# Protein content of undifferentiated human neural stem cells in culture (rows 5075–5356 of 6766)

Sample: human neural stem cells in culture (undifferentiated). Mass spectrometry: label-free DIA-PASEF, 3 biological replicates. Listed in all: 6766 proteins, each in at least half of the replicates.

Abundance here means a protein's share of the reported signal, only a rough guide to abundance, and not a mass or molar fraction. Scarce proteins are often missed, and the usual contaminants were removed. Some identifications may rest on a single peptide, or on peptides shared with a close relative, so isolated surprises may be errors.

{"Gene": "IPO13", "Name": "Importin-13", "Abundance (ppm)": 15}
{"Gene": "AMOT", "Name": "Angiomotin", "Abundance (ppm)": 15}
{"Gene": "MRPL14", "Name": "Large ribosomal subunit protein uL14m", "Abundance (ppm)": 15}
{"Gene": "NID1", "Name": "Nidogen-1", "Abundance (ppm)": 15}
{"Gene": "DTX4", "Name": "E3 ubiquitin-protein ligase DTX4", "Abundance (ppm)": 15}
{"Gene": "INTS6", "Name": "Integrator complex subunit 6", "Abundance (ppm)": 15}
{"Gene": "CHPF2", "Name": "Chondroitin sulfate glucuronyltransferase", "Abundance (ppm)": 15}
{"Gene": "GPN1", "Name": "GPN-loop GTPase 1", "Abundance (ppm)": 15}
{"Gene": "PTCD1", "Name": "Pentatricopeptide repeat-containing protein 1, mitochondrial", "Abundance (ppm)": 15}
{"Gene": "SIX5", "Name": "Homeobox protein SIX5", "Abundance (ppm)": 15}
{"Gene": "TADA3", "Name": "Transcriptional adapter 3", "Abundance (ppm)": 15}
{"Gene": "RBMX2", "Name": "RNA-binding motif protein, X-linked 2", "Abundance (ppm)": 15}
{"Gene": "ACAP2", "Name": "Arf-GAP with coiled-coil, ANK repeat and PH domain-containing protein 2", "Abundance (ppm)": 15}
{"Gene": "PCDHB2", "Name": "Protocadherin beta-2", "Abundance (ppm)": 15}
{"Gene": "AGAP1", "Name": "Arf-GAP with GTPase, ANK repeat and PH domain-containing protein 1", "Abundance (ppm)": 15}
{"Gene": "PARD6B", "Name": "Partitioning defective 6 homolog beta", "Abundance (ppm)": 15}
{"Gene": "ITGA7", "Name": "Integrin alpha-7", "Abundance (ppm)": 15}
{"Gene": "MAP4K5", "Name": "Mitogen-activated protein kinase kinase kinase kinase 5", "Abundance (ppm)": 15}
{"Gene": "CBFA2T2", "Name": "Protein CBFA2T2", "Abundance (ppm)": 14}
{"Gene": "VPS8", "Name": "Vacuolar protein sorting-associated protein 8 homolog", "Abundance (ppm)": 14}
{"Gene": "APOOL", "Name": "MICOS complex subunit MIC27", "Abundance (ppm)": 14}
{"Gene": "DPAGT1", "Name": "UDP-N-acetylglucosamine--dolichyl-phosphate N-acetylglucosaminephosphotransferase", "Abundance (ppm)": 14}
{"Gene": "MTF2", "Name": "Metal-response element-binding transcription factor 2", "Abundance (ppm)": 14}
{"Gene": "DDX10", "Name": "Probable ATP-dependent RNA helicase DDX10", "Abundance (ppm)": 14}
{"Gene": "ATF2", "Name": "Cyclic AMP-dependent transcription factor ATF-2", "Abundance (ppm)": 14}
{"Gene": "PLEKHO2", "Name": "Pleckstrin homology domain-containing family O member 2", "Abundance (ppm)": 14}
{"Gene": "HGSNAT", "Name": "Heparan-alpha-glucosaminide N-acetyltransferase", "Abundance (ppm)": 14}
{"Gene": "NELL2", "Name": "Protein kinase C-binding protein NELL2", "Abundance (ppm)": 14}
{"Gene": "UBAC1", "Name": "Ubiquitin-associated domain-containing protein 1", "Abundance (ppm)": 14}
{"Gene": "MCCC1", "Name": "Methylcrotonoyl-CoA carboxylase subunit alpha, mitochondrial", "Abundance (ppm)": 14}
{"Gene": "PIPOX", "Name": "Peroxisomal sarcosine oxidase", "Abundance (ppm)": 14}
{"Gene": "BSDC1", "Name": "BSD domain-containing protein 1", "Abundance (ppm)": 14}
{"Gene": "ELFN1", "Name": "Protein ELFN1", "Abundance (ppm)": 14}
{"Gene": "ATP11C", "Name": "Phospholipid-transporting ATPase IG", "Abundance (ppm)": 14}
{"Gene": "LYRM2", "Name": "LYR motif-containing protein 2", "Abundance (ppm)": 14}
{"Gene": "HOMER1", "Name": "Homer protein homolog 1", "Abundance (ppm)": 14}
{"Gene": "XRN1", "Name": "5'-3' exoribonuclease 1", "Abundance (ppm)": 14}
{"Gene": "LENG8", "Name": "Leukocyte receptor cluster member 8", "Abundance (ppm)": 14}
{"Gene": "RIOX1", "Name": "Ribosomal oxygenase 1", "Abundance (ppm)": 14}
{"Gene": "VPS37C", "Name": "Vacuolar protein sorting-associated protein 37C", "Abundance (ppm)": 14}
{"Gene": "TRIM11", "Name": "E3 ubiquitin-protein ligase TRIM11", "Abundance (ppm)": 14}
{"Gene": "MBLAC2", "Name": "Acyl-coenzyme A thioesterase MBLAC2", "Abundance (ppm)": 14}
{"Gene": "AMY1B/AMY1C/AMY1A", "Name": "Alpha-amylase 1B", "Abundance (ppm)": 14}
{"Gene": "PRPSAP1", "Name": "Phosphoribosyl pyrophosphate synthase-associated protein 1", "Abundance (ppm)": 14}
{"Gene": "NOS1AP", "Name": "Carboxyl-terminal PDZ ligand of neuronal nitric oxide synthase protein", "Abundance (ppm)": 14}
{"Gene": "SLC39A7", "Name": "Zinc transporter SLC39A7", "Abundance (ppm)": 14}
{"Gene": "DSCC1", "Name": "Sister chromatid cohesion protein DCC1", "Abundance (ppm)": 14}
{"Gene": "MRPL33", "Name": "Large ribosomal subunit protein bL33m", "Abundance (ppm)": 14}
{"Gene": "RNF167", "Name": "E3 ubiquitin-protein ligase RNF167", "Abundance (ppm)": 14}
{"Gene": "RBM23", "Name": "Probable RNA-binding protein 23", "Abundance (ppm)": 14}
{"Gene": "ARMCX1", "Name": "Armadillo repeat-containing X-linked protein 1", "Abundance (ppm)": 14}
{"Gene": "KLHL7", "Name": "Kelch-like protein 7", "Abundance (ppm)": 14}
{"Gene": "POP5", "Name": "Ribonuclease P/MRP protein subunit POP5", "Abundance (ppm)": 14}
{"Gene": "GTPBP6", "Name": "Putative GTP-binding protein 6", "Abundance (ppm)": 14}
{"Gene": "SELENOO", "Name": "Protein adenylyltransferase SelO, mitochondrial", "Abundance (ppm)": 14}
{"Gene": "MICAL3", "Name": "[F-actin]-monooxygenase MICAL3", "Abundance (ppm)": 14}
{"Gene": "EFR3B", "Name": "Protein EFR3 homolog B", "Abundance (ppm)": 14}
{"Gene": "TMEM231", "Name": "Transmembrane protein 231", "Abundance (ppm)": 14}
{"Gene": "EXOG", "Name": "Nuclease EXOG, mitochondrial", "Abundance (ppm)": 14}
{"Gene": "WDFY3", "Name": "WD repeat and FYVE domain-containing protein 3", "Abundance (ppm)": 14}
{"Gene": "CDCA5", "Name": "Sororin", "Abundance (ppm)": 14}
{"Gene": "PPM1E", "Name": "Protein phosphatase 1E", "Abundance (ppm)": 14}
{"Gene": "SP2", "Name": "Transcription factor Sp2", "Abundance (ppm)": 14}
{"Gene": "ARRB1", "Name": "Beta-arrestin-1", "Abundance (ppm)": 14}
{"Gene": "SP8", "Name": "Transcription factor Sp8", "Abundance (ppm)": 14}
{"Gene": "ATG101", "Name": "Autophagy-related protein 101", "Abundance (ppm)": 14}
{"Gene": "UBE2F", "Name": "NEDD8-conjugating enzyme UBE2F", "Abundance (ppm)": 14}
{"Gene": "SETD7", "Name": "Histone-lysine N-methyltransferase SETD7", "Abundance (ppm)": 14}
{"Gene": "OBSL1", "Name": "Obscurin-like protein 1", "Abundance (ppm)": 14}
{"Gene": "UTP25", "Name": "U3 small nucleolar RNA-associated protein 25 homolog", "Abundance (ppm)": 14}
{"Gene": "TMEM131", "Name": "Transmembrane protein 131", "Abundance (ppm)": 14}
{"Gene": "TMEM181", "Name": "Transmembrane protein 181", "Abundance (ppm)": 14}
{"Gene": "WDR11", "Name": "WD repeat-containing protein 11", "Abundance (ppm)": 14}
{"Gene": "GDAP1L1", "Name": "Ganglioside-induced differentiation-associated protein 1-like 1", "Abundance (ppm)": 14}
{"Gene": "SVIP", "Name": "Small VCP/p97-interacting protein", "Abundance (ppm)": 14}
{"Gene": "DDX59", "Name": "Probable ATP-dependent RNA helicase DDX59", "Abundance (ppm)": 14}
{"Gene": "MEX3D", "Name": "RNA-binding protein MEX3D", "Abundance (ppm)": 14}
{"Gene": "MAP3K4", "Name": "Mitogen-activated protein kinase kinase kinase 4", "Abundance (ppm)": 14}
{"Gene": "TRIM25", "Name": "E3 ubiquitin/ISG15 ligase TRIM25", "Abundance (ppm)": 14}
{"Gene": "ZFYVE19", "Name": "Abscission/NoCut checkpoint regulator", "Abundance (ppm)": 14}
{"Gene": "NMT2", "Name": "Glycylpeptide N-tetradecanoyltransferase 2", "Abundance (ppm)": 14}
{"Gene": "CMIP", "Name": "C-Maf-inducing protein", "Abundance (ppm)": 14}
{"Gene": "DLL1", "Name": "Delta-like protein 1", "Abundance (ppm)": 14}
{"Gene": "SLC35B4", "Name": "Nucleotide sugar transporter SLC35B4", "Abundance (ppm)": 14}
{"Gene": "RB1CC1", "Name": "RB1-inducible coiled-coil protein 1", "Abundance (ppm)": 14}
{"Gene": "IFT140", "Name": "Intraflagellar transport protein 140 homolog", "Abundance (ppm)": 14}
{"Gene": "RAB28", "Name": "Ras-related protein Rab-28", "Abundance (ppm)": 14}
{"Gene": "F2R", "Name": "Proteinase-activated receptor 1", "Abundance (ppm)": 14}
{"Gene": "STXBP4", "Name": "Syntaxin-binding protein 4", "Abundance (ppm)": 14}
{"Gene": "PACSIN3", "Name": "Protein kinase C and casein kinase substrate in neurons protein 3", "Abundance (ppm)": 14}
{"Gene": "RHBDD3", "Name": "Rhomboid domain-containing protein 3", "Abundance (ppm)": 14}
{"Gene": "SLU7", "Name": "Pre-mRNA-splicing factor SLU7", "Abundance (ppm)": 14}
{"Gene": "RIN1", "Name": "Ras and Rab interactor 1", "Abundance (ppm)": 14}
{"Gene": "RAI1", "Name": "Retinoic acid-induced protein 1", "Abundance (ppm)": 14}
{"Gene": "SCUBE3", "Name": "Signal peptide, CUB and EGF-like domain-containing protein 3", "Abundance (ppm)": 14}
{"Gene": "PTGR3", "Name": "Prostaglandin reductase 3", "Abundance (ppm)": 14}
{"Gene": "NCKIPSD", "Name": "NCK-interacting protein with SH3 domain", "Abundance (ppm)": 14}
{"Gene": "DIXDC1", "Name": "Dixin", "Abundance (ppm)": 14}
{"Gene": "ACTR8", "Name": "Actin-related protein 8", "Abundance (ppm)": 14}
{"Gene": "NFASC", "Name": "Neurofascin", "Abundance (ppm)": 14}
{"Gene": "PIK3C2B", "Name": "Phosphatidylinositol 4-phosphate 3-kinase C2 domain-containing subunit beta", "Abundance (ppm)": 14}
{"Gene": "MMP15", "Name": "Matrix metalloproteinase-15", "Abundance (ppm)": 14}
{"Gene": "IGSF3", "Name": "Immunoglobulin superfamily member 3", "Abundance (ppm)": 14}
{"Gene": "KLHL11", "Name": "Kelch-like protein 11", "Abundance (ppm)": 14}
{"Gene": "RNF220", "Name": "E3 ubiquitin-protein ligase RNF220", "Abundance (ppm)": 14}
{"Gene": "ID4", "Name": "DNA-binding protein inhibitor ID-4", "Abundance (ppm)": 14}
{"Gene": "MCL1", "Name": "Induced myeloid leukemia cell differentiation protein Mcl-1", "Abundance (ppm)": 14}
{"Gene": "DCBLD2", "Name": "Discoidin, CUB and LCCL domain-containing protein 2", "Abundance (ppm)": 14}
{"Gene": "RIGI", "Name": "Antiviral innate immune response receptor RIG-I", "Abundance (ppm)": 14}
{"Gene": "TMEM223", "Name": "Transmembrane protein 223", "Abundance (ppm)": 14}
{"Gene": "DNTTIP1", "Name": "Deoxynucleotidyltransferase terminal-interacting protein 1", "Abundance (ppm)": 14}
{"Gene": "UCK1", "Name": "Uridine-cytidine kinase 1", "Abundance (ppm)": 14}
{"Gene": "ZNF512B", "Name": "Zinc finger protein 512B", "Abundance (ppm)": 14}
{"Gene": "PTPRG", "Name": "Receptor-type tyrosine-protein phosphatase gamma", "Abundance (ppm)": 14}
{"Gene": "MTMR9", "Name": "Myotubularin-related protein 9", "Abundance (ppm)": 14}
{"Gene": "TOP3A", "Name": "DNA topoisomerase 3-alpha", "Abundance (ppm)": 14}
{"Gene": "TXNRD2", "Name": "Thioredoxin reductase 2, mitochondrial", "Abundance (ppm)": 14}
{"Gene": "USE1", "Name": "Vesicle transport protein USE1", "Abundance (ppm)": 14}
{"Gene": "ZYG11B", "Name": "Protein zyg-11 homolog B", "Abundance (ppm)": 14}
{"Gene": "BORCS7", "Name": "BLOC-1-related complex subunit 7", "Abundance (ppm)": 14}
{"Gene": "BBC3", "Name": "Bcl-2-binding component 3, isoforms 1/2", "Abundance (ppm)": 14}
{"Gene": "ETFDH", "Name": "Electron transfer flavoprotein-ubiquinone oxidoreductase, mitochondrial", "Abundance (ppm)": 14}
{"Gene": "DROSHA", "Name": "Ribonuclease 3", "Abundance (ppm)": 14}
{"Gene": "POLG", "Name": "DNA polymerase subunit gamma-1", "Abundance (ppm)": 14}
{"Gene": "CPPED1", "Name": "Serine/threonine-protein phosphatase CPPED1", "Abundance (ppm)": 14}
{"Gene": "BCAP29", "Name": "B-cell receptor-associated protein 29", "Abundance (ppm)": 14}
{"Gene": "IFT22", "Name": "Intraflagellar transport protein 22 homolog", "Abundance (ppm)": 14}
{"Gene": "ARHGAP10", "Name": "Rho GTPase-activating protein 10", "Abundance (ppm)": 14}
{"Gene": "CHMP2B", "Name": "Charged multivesicular body protein 2b", "Abundance (ppm)": 14}
{"Gene": "FN3K", "Name": "Fructosamine-3-kinase", "Abundance (ppm)": 14}
{"Gene": "NCAPG2", "Name": "Condensin-2 complex subunit G2", "Abundance (ppm)": 14}
{"Gene": "PITPNM1", "Name": "Membrane-associated phosphatidylinositol transfer protein 1", "Abundance (ppm)": 14}
{"Gene": "TTC27", "Name": "Tetratricopeptide repeat protein 27", "Abundance (ppm)": 14}
{"Gene": "CRADD", "Name": "Death domain-containing protein CRADD", "Abundance (ppm)": 14}
{"Gene": "LRIF1", "Name": "Ligand-dependent nuclear receptor-interacting factor 1", "Abundance (ppm)": 14}
{"Gene": "USP46", "Name": "Ubiquitin carboxyl-terminal hydrolase 46", "Abundance (ppm)": 14}
{"Gene": "CDYL", "Name": "Chromodomain Y-like protein", "Abundance (ppm)": 14}
{"Gene": "HMBOX1", "Name": "Homeobox-containing protein 1", "Abundance (ppm)": 14}
{"Gene": "MAN2A2", "Name": "Alpha-mannosidase 2x", "Abundance (ppm)": 14}
{"Gene": "C19orf53", "Name": "Leydig cell tumor 10 kDa protein homolog", "Abundance (ppm)": 14}
{"Gene": "DENND11", "Name": "DENN domain-containing protein 11", "Abundance (ppm)": 14}
{"Gene": "TNRC6C", "Name": "Trinucleotide repeat-containing gene 6C protein", "Abundance (ppm)": 14}
{"Gene": "GTPBP10", "Name": "GTP-binding protein 10", "Abundance (ppm)": 14}
{"Gene": "MADD", "Name": "MAP kinase-activating death domain protein", "Abundance (ppm)": 14}
{"Gene": "TNRC6B", "Name": "Trinucleotide repeat-containing gene 6B protein", "Abundance (ppm)": 14}
{"Gene": "ISG15", "Name": "Ubiquitin-like protein ISG15", "Abundance (ppm)": 14}
{"Gene": "B4GALNT1", "Name": "Beta-1,4 N-acetylgalactosaminyltransferase 1", "Abundance (ppm)": 14}
{"Gene": "CBLB", "Name": "E3 ubiquitin-protein ligase CBL-B", "Abundance (ppm)": 14}
{"Gene": "JMJD1C", "Name": "Probable JmjC domain-containing histone demethylation protein 2C", "Abundance (ppm)": 14}
{"Gene": "DDX31", "Name": "ATP-dependent DNA helicase DDX31", "Abundance (ppm)": 14}
{"Gene": "FBXO11", "Name": "F-box only protein 11", "Abundance (ppm)": 14}
{"Gene": "TUBGCP6", "Name": "Gamma-tubulin complex component 6", "Abundance (ppm)": 14}
{"Gene": "COPRS", "Name": "Coordinator of PRMT5 and differentiation stimulator", "Abundance (ppm)": 14}
{"Gene": "SLC25A25", "Name": "Mitochondrial adenyl nucleotide antiporter SLC25A25", "Abundance (ppm)": 14}
{"Gene": "STAT2", "Name": "Signal transducer and activator of transcription 2", "Abundance (ppm)": 14}
{"Gene": "ID3", "Name": "DNA-binding protein inhibitor ID-3", "Abundance (ppm)": 14}
{"Gene": "PURA", "Name": "Transcriptional activator protein Pur-alpha", "Abundance (ppm)": 14}
{"Gene": "ABHD11", "Name": "sn-1-specific diacylglycerol lipase ABHD11", "Abundance (ppm)": 14}
{"Gene": "ZHX2", "Name": "Zinc fingers and homeoboxes protein 2", "Abundance (ppm)": 14}
{"Gene": "BORCS6", "Name": "BLOC-1-related complex subunit 6", "Abundance (ppm)": 14}
{"Gene": "TTC39C", "Name": "Tetratricopeptide repeat protein 39C", "Abundance (ppm)": 14}
{"Gene": "COMMD8", "Name": "COMM domain-containing protein 8", "Abundance (ppm)": 13}
{"Gene": "KHDRBS2", "Name": "KH domain-containing, RNA-binding, signal transduction-associated protein 2", "Abundance (ppm)": 13}
{"Gene": "DNAJB14", "Name": "DnaJ homolog subfamily B member 14", "Abundance (ppm)": 13}
{"Gene": "MAD2L2", "Name": "Mitotic spindle assembly checkpoint protein MAD2B", "Abundance (ppm)": 13}
{"Gene": "GAN", "Name": "Gigaxonin", "Abundance (ppm)": 13}
{"Gene": "LRCH4", "Name": "Leucine-rich repeat and calponin homology domain-containing protein 4", "Abundance (ppm)": 13}
{"Gene": "VPS13C", "Name": "Intermembrane lipid transfer protein VPS13C", "Abundance (ppm)": 13}
{"Gene": "INIP", "Name": "SOSS complex subunit C", "Abundance (ppm)": 13}
{"Gene": "MAX", "Name": "Protein max", "Abundance (ppm)": 13}
{"Gene": "CDK16", "Name": "Cyclin-dependent kinase 16", "Abundance (ppm)": 13}
{"Gene": "LTN1", "Name": "E3 ubiquitin-protein ligase listerin", "Abundance (ppm)": 13}
{"Gene": "ZNF787", "Name": "Zinc finger protein 787", "Abundance (ppm)": 13}
{"Gene": "TRAPPC2L", "Name": "Trafficking protein particle complex subunit 2-like protein", "Abundance (ppm)": 13}
{"Gene": "CCNT1", "Name": "Cyclin-T1", "Abundance (ppm)": 13}
{"Gene": "BCL2L12", "Name": "Bcl-2-like protein 12", "Abundance (ppm)": 13}
{"Gene": "CD99L2", "Name": "CD99 antigen-like protein 2", "Abundance (ppm)": 13}
{"Gene": "TANC2", "Name": "Protein TANC2", "Abundance (ppm)": 13}
{"Gene": "DNAJB6", "Name": "DnaJ homolog subfamily B member 6", "Abundance (ppm)": 13}
{"Gene": "PIP4K2A", "Name": "Phosphatidylinositol 5-phosphate 4-kinase type-2 alpha", "Abundance (ppm)": 13}
{"Gene": "MT-ND2", "Name": "NADH-ubiquinone oxidoreductase chain 2", "Abundance (ppm)": 13}
{"Gene": "PANK3", "Name": "Pantothenate kinase 3", "Abundance (ppm)": 13}
{"Gene": "TIMP1", "Name": "Metalloproteinase inhibitor 1", "Abundance (ppm)": 13}
{"Gene": "RSBN1", "Name": "Lysine-specific demethylase 9", "Abundance (ppm)": 13}
{"Gene": "MSL2", "Name": "E3 ubiquitin-protein ligase MSL2", "Abundance (ppm)": 13}
{"Gene": "SOX5", "Name": "Transcription factor SOX-5", "Abundance (ppm)": 13}
{"Gene": "FGFBP3", "Name": "Fibroblast growth factor-binding protein 3", "Abundance (ppm)": 13}
{"Gene": "MPI", "Name": "Mannose-6-phosphate isomerase", "Abundance (ppm)": 13}
{"Gene": "MRFAP1", "Name": "MORF4 family-associated protein 1", "Abundance (ppm)": 13}
{"Gene": "FAM234A", "Name": "Protein FAM234A", "Abundance (ppm)": 13}
{"Gene": "YIF1A", "Name": "Protein YIF1A", "Abundance (ppm)": 13}
{"Gene": "EXT1", "Name": "Exostosin-1", "Abundance (ppm)": 13}
{"Gene": "TFDP2", "Name": "Transcription factor Dp-2", "Abundance (ppm)": 13}
{"Gene": "NLRX1", "Name": "NLR family member X1", "Abundance (ppm)": 13}
{"Gene": "AKT1S1", "Name": "Proline-rich AKT1 substrate 1", "Abundance (ppm)": 13}
{"Gene": "HIF1AN", "Name": "Hypoxia-inducible factor 1-alpha inhibitor", "Abundance (ppm)": 13}
{"Gene": "MVB12A", "Name": "Multivesicular body subunit 12A", "Abundance (ppm)": 13}
{"Gene": "MEX3B", "Name": "RNA-binding protein MEX3B", "Abundance (ppm)": 13}
{"Gene": "FAM8A1", "Name": "Protein FAM8A1", "Abundance (ppm)": 13}
{"Gene": "WDR47", "Name": "WD repeat-containing protein 47", "Abundance (ppm)": 13}
{"Gene": "SLC27A3", "Name": "Long-chain fatty acid transport protein 3", "Abundance (ppm)": 13}
{"Gene": "MIB1", "Name": "E3 ubiquitin-protein ligase MIB1", "Abundance (ppm)": 13}
{"Gene": "WIPF2", "Name": "WAS/WASL-interacting protein family member 2", "Abundance (ppm)": 13}
{"Gene": "ANKRD40", "Name": "Ankyrin repeat domain-containing protein 40", "Abundance (ppm)": 13}
{"Gene": "KYAT1", "Name": "Kynurenine--oxoglutarate transaminase 1", "Abundance (ppm)": 13}
{"Gene": "GPATCH11", "Name": "G patch domain-containing protein 11", "Abundance (ppm)": 13}
{"Gene": "SLC25A15", "Name": "Mitochondrial ornithine transporter 1", "Abundance (ppm)": 13}
{"Gene": "CNNM3", "Name": "Metal transporter CNNM3", "Abundance (ppm)": 13}
{"Gene": "FUCA1", "Name": "Tissue alpha-L-fucosidase", "Abundance (ppm)": 13}
{"Gene": "TRAPPC11", "Name": "Trafficking protein particle complex subunit 11", "Abundance (ppm)": 13}
{"Gene": "ANKRD50", "Name": "Ankyrin repeat domain-containing protein 50", "Abundance (ppm)": 13}
{"Gene": "TTC33", "Name": "Tetratricopeptide repeat protein 33", "Abundance (ppm)": 13}
{"Gene": "PLS1", "Name": "Plastin-1", "Abundance (ppm)": 13}
{"Gene": "PI4K2A", "Name": "Phosphatidylinositol 4-kinase type 2-alpha", "Abundance (ppm)": 13}
{"Gene": "CST4", "Name": "Cystatin-S", "Abundance (ppm)": 13}
{"Gene": "RETREG2", "Name": "Reticulophagy regulator 2", "Abundance (ppm)": 13}
{"Gene": "AAR2", "Name": "Protein AAR2 homolog", "Abundance (ppm)": 13}
{"Gene": "ISCU", "Name": "Iron-sulfur cluster assembly enzyme ISCU", "Abundance (ppm)": 13}
{"Gene": "NRXN1", "Name": "Neurexin-1", "Abundance (ppm)": 13}
{"Gene": "PDF", "Name": "Peptide deformylase, mitochondrial", "Abundance (ppm)": 13}
{"Gene": "FEM1B", "Name": "Protein fem-1 homolog B", "Abundance (ppm)": 13}
{"Gene": "RASAL2", "Name": "Ras GTPase-activating protein nGAP", "Abundance (ppm)": 13}
{"Gene": "ABTB2", "Name": "Ankyrin repeat and BTB/POZ domain-containing protein 2", "Abundance (ppm)": 13}
{"Gene": "SH3GL2", "Name": "Endophilin-A1", "Abundance (ppm)": 13}
{"Gene": "MTIF2", "Name": "Translation initiation factor IF-2, mitochondrial", "Abundance (ppm)": 13}
{"Gene": "RBSN", "Name": "Rabenosyn-5", "Abundance (ppm)": 13}
{"Gene": "SKA2", "Name": "Spindle and kinetochore-associated protein 2", "Abundance (ppm)": 13}
{"Gene": "CLSTN1", "Name": "Calsyntenin-1", "Abundance (ppm)": 13}
{"Gene": "TTC17", "Name": "Tetratricopeptide repeat protein 17", "Abundance (ppm)": 13}
{"Gene": "WDR41", "Name": "WD repeat-containing protein 41", "Abundance (ppm)": 13}
{"Gene": "SOD2", "Name": "Superoxide dismutase [Mn], mitochondrial", "Abundance (ppm)": 13}
{"Gene": "KIFAP3", "Name": "Kinesin-associated protein 3", "Abundance (ppm)": 13}
{"Gene": "CFAP298", "Name": "Cilia- and flagella-associated protein 298", "Abundance (ppm)": 13}
{"Gene": "PEX1", "Name": "Peroxisomal ATPase PEX1", "Abundance (ppm)": 13}
{"Gene": "TECPR2", "Name": "Tectonin beta-propeller repeat-containing protein 2", "Abundance (ppm)": 13}
{"Gene": "DHRS7B", "Name": "Dehydrogenase/reductase SDR family member 7B", "Abundance (ppm)": 13}
{"Gene": "AZGP1", "Name": "Zinc-alpha-2-glycoprotein", "Abundance (ppm)": 13}
{"Gene": "POGK", "Name": "Pogo transposable element with KRAB domain", "Abundance (ppm)": 13}
{"Gene": "TUT7", "Name": "Terminal uridylyltransferase 7", "Abundance (ppm)": 13}
{"Gene": "RC3H1", "Name": "Roquin-1", "Abundance (ppm)": 13}
{"Gene": "THAP11", "Name": "THAP domain-containing protein 11", "Abundance (ppm)": 13}
{"Gene": "CHCHD5", "Name": "Coiled-coil-helix-coiled-coil-helix domain-containing protein 5", "Abundance (ppm)": 13}
{"Gene": "NDFIP1", "Name": "NEDD4 family-interacting protein 1", "Abundance (ppm)": 13}
{"Gene": "KBTBD6", "Name": "Kelch repeat and BTB domain-containing protein 6", "Abundance (ppm)": 13}
{"Gene": "ZFP36L2", "Name": "mRNA decay activator protein ZFP36L2", "Abundance (ppm)": 13}
{"Gene": "ARAP3", "Name": "Arf-GAP with Rho-GAP domain, ANK repeat and PH domain-containing protein 3", "Abundance (ppm)": 13}
{"Gene": "FAM219A", "Name": "Protein FAM219A", "Abundance (ppm)": 13}
{"Gene": "OLFM2", "Name": "Noelin-2", "Abundance (ppm)": 13}
{"Gene": "ZMYND11", "Name": "Zinc finger MYND domain-containing protein 11", "Abundance (ppm)": 13}
{"Gene": "PWWP3A", "Name": "PWWP domain-containing DNA repair factor 3A", "Abundance (ppm)": 13}
{"Gene": "YPEL5", "Name": "Protein yippee-like 5", "Abundance (ppm)": 13}
{"Gene": "ARFGEF2", "Name": "Brefeldin A-inhibited guanine nucleotide-exchange protein 2", "Abundance (ppm)": 13}
{"Gene": "NFRKB", "Name": "Nuclear factor related to kappa-B-binding protein", "Abundance (ppm)": 13}
{"Gene": "NARF", "Name": "Nuclear prelamin A recognition factor", "Abundance (ppm)": 13}
{"Gene": "PTGR1", "Name": "Prostaglandin reductase 1", "Abundance (ppm)": 13}
{"Gene": "TMOD2", "Name": "Tropomodulin-2", "Abundance (ppm)": 13}
{"Gene": "FBXO21", "Name": "F-box only protein 21", "Abundance (ppm)": 13}
{"Gene": "MAU2", "Name": "MAU2 chromatid cohesion factor homolog", "Abundance (ppm)": 13}
{"Gene": "LINGO1", "Name": "Leucine-rich repeat and immunoglobulin-like domain-containing nogo receptor-interacting protein 1", "Abundance (ppm)": 13}
{"Gene": "REXO4", "Name": "RNA exonuclease 4", "Abundance (ppm)": 13}
{"Gene": "RABGAP1L", "Name": "Rab GTPase-activating protein 1-like", "Abundance (ppm)": 13}
{"Gene": "CAB39L", "Name": "Calcium-binding protein 39-like", "Abundance (ppm)": 13}
{"Gene": "SEMA3A", "Name": "Semaphorin-3A", "Abundance (ppm)": 13}
{"Gene": "WDR19", "Name": "WD repeat-containing protein 19", "Abundance (ppm)": 13}
{"Gene": "PIMREG", "Name": "Protein PIMREG", "Abundance (ppm)": 13}
{"Gene": "PELI2", "Name": "E3 ubiquitin-protein ligase pellino homolog 2", "Abundance (ppm)": 13}
{"Gene": "PIGG", "Name": "GPI ethanolamine phosphate transferase 2, catalytic subunit", "Abundance (ppm)": 13}
{"Gene": "CNOT11", "Name": "CCR4-NOT transcription complex subunit 11", "Abundance (ppm)": 13}
{"Gene": "CBX4", "Name": "E3 SUMO-protein ligase CBX4", "Abundance (ppm)": 13}
{"Gene": "TSPAN13", "Name": "Tetraspanin-13", "Abundance (ppm)": 13}
{"Gene": "SUPT7L", "Name": "STAGA complex 65 subunit gamma", "Abundance (ppm)": 13}
{"Gene": "RMC1", "Name": "Regulator of MON1-CCZ1 complex", "Abundance (ppm)": 13}
{"Gene": "ERCC5", "Name": "DNA excision repair protein ERCC-5", "Abundance (ppm)": 13}
{"Gene": "AAMDC", "Name": "Mth938 domain-containing protein", "Abundance (ppm)": 13}
{"Gene": "KCTD2", "Name": "BTB/POZ domain-containing protein KCTD2", "Abundance (ppm)": 13}
{"Gene": "INO80E", "Name": "INO80 complex subunit E", "Abundance (ppm)": 13}
{"Gene": "WASHC2A", "Name": "WASH complex subunit 2A", "Abundance (ppm)": 13}
{"Gene": "TBC1D20", "Name": "TBC1 domain family member 20", "Abundance (ppm)": 13}
{"Gene": "CAVIN1", "Name": "Caveolae-associated protein 1", "Abundance (ppm)": 13}
{"Gene": "RGMA", "Name": "Repulsive guidance molecule A", "Abundance (ppm)": 13}
{"Gene": "TTC38", "Name": "Tetratricopeptide repeat protein 38", "Abundance (ppm)": 13}
{"Gene": "EFNB3", "Name": "Ephrin-B3", "Abundance (ppm)": 13}